Sarcoglycan delta (sgcd), Danio rerio

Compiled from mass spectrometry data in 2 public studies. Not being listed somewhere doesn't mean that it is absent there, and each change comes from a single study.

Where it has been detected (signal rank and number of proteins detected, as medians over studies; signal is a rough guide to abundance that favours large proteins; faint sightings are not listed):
- ventricle | rank 1000 of 5000 (1 study)
- atrium | rank 1200 of 5300 (1 study)
- larval trunk | rank 1500 of 5700 (1 study)